# Saccharomyces cerevisiae IPP1 Inorganic pyrophosphatase [P00817]

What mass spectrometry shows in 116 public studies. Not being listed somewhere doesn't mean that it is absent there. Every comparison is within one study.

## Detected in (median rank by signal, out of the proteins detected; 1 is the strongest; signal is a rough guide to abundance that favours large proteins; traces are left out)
  meiotic cells — rank 52 of 2600 (1 study)
  cultured cells — rank 82 of 2800 (96 studies, middle half 51 to 120)
  colonies — rank 160 of 2500 (1 study)
  yeast bread (Triticum aestivum with Saccharomyces cerevisiae) — rank 330 of 1400 (1 study)

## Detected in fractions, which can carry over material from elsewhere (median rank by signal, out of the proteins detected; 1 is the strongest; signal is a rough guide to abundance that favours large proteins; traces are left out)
  cultured cells, soluble fraction — rank 60 of 2200 (4 studies, 37 to 170)
  cultured cells, vacuoles — rank 92 of 1600 (4 studies, 63 to 220)
  cultured cells, cytosol — rank 130 of 2600 (1 study)
  cultured cells, monosome fraction F1 — rank 120 of 1000 (1 study)
  cultured cells, 12,000 g pellet — rank 270 of 3600 (1 study)
  cultured cells, insoluble fraction — rank 250 of 3000 (2 studies, 240 to 260)
  cultured cells, polysome fraction F2 (disomes) — rank 140 of 920 (1 study)
  cultured cells, 24,000 g pellet — rank 290 of 3400 (1 study)
  cultured cells, polysome fraction F3 — rank 150 of 840 (1 study)
  cultured cells, 6,000 g pellet — rank 340 of 4000 (1 study)
  cultured cells, polysome fraction F4 — rank 160 of 810 (1 study)
  cultured cells, heavy polysome fraction F5 — rank 150 of 680 (1 study)
  cultured cells, 3,000 g pellet — rank 370 of 3900 (1 study)
  cultured cells, 1,000 g pellet — rank 390 of 3900 (1 study)
  cultured cells, mitochondria — rank 400 of 3000 (3 studies, 320 to 510)
  cultured cells, nucleus — rank 510 of 3400 (2 studies, 340 to 670)
  cultured cells, 78,000 g pellet — rank 520 of 2800 (1 study)
  cultured cells, chromatin — rank 900 of 4300 (2 studies, 880 to 910)

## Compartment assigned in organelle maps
  cytosol — yeast cells

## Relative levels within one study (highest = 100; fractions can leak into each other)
  fractions of cultured cells: whole 100, ER membranes, Rtn1 immunoisolation 15, carbonate-washed membranes 13, crude membranes 12
  fractions of cultured cells: 50 kDa filter retentate 100, 100 kDa filter retentate 43, 30 kDa filter retentate 43
  fractions of cultured cells: cytosol 100, 3,000 g pellet 28, 12,000 g pellet 24, 1,000 g pellet 24, down to 78,000 g pellet 8

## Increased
  Zeocin vs untreated, in wild-type cells, in chromatin fraction of alpha-factor G1-arrested Saccharomyces cerevisiae cells: 1.3× (n=3)
  desiccated and rehydrated soluble fraction vs total lysate, in clarified lysate of Saccharomyces cerevisiae BY4742 cells from log-phase culture: 2.3× (n=3)
  prior heat shock vs no heat shock, 1 h glucose starvation, in haploid Saccharomyces cerevisiae cells grown in SCD medium: 1.7× (n=4)
  37 °C vs 23 °C in wild type, in mitochondria isolated from Saccharomyces cerevisiae YPH499 cells: 1.5× (n=4)

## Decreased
  42 °C for 30 min then recovery at 25 °C vs 25 °C, in soluble fraction of Saccharomyces cerevisiae cultures: 1.6× (n=3)
  nitrogen limitation (C/N 30) vs carbon limitation, in Saccharomyces cerevisiae chemostat cultures at dilution rate 0.2 per hour: 1.5× (n=2)
  nitrogen limitation (C/N 50) vs carbon limitation, in Saccharomyces cerevisiae chemostat cultures at dilution rate 0.2 per hour: 1.4× (n=2)
  0.45 mM H2O2 (15 min) vs untreated, monosome fraction, in sucrose gradient fractions of formaldehyde-crosslinked cytoplasmic extracts from Saccharomyces cerevisiae BY4741 cells: 1.5× (n=4)

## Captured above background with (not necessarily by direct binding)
  HA-PUB1 mutant N pull-down vs background control pull-down, in anti-HA pull-downs from Saccharomyces cerevisiae cell lysates: 4.2× (n=5)

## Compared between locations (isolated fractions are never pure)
  Elo3-isolated ER membranes vs whole cell lysate, in Saccharomyces cerevisiae cells expressing Elo3 bait grown in SCD complete medium: 6.3× lower (n=3)
  Rtn1-isolated ER membranes vs whole cell lysate, in Saccharomyces cerevisiae cells expressing Rtn1 bait grown in SCD complete medium: 6.4× lower (n=3)

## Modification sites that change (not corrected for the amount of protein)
  S236 phosphorylation (P00817): nitrogen starvation vs exponential growth, wild type, in Saccharomyces cerevisiae wild-type cells grown in synthetic dextrose complete medium: 1.5× higher (n=6)
  S266 phosphorylation (P00817): 8 days of starvation vs exponential growth, both untreated, in Saccharomyces cerevisiae cells grown in SD medium: 3.1× higher (n=3)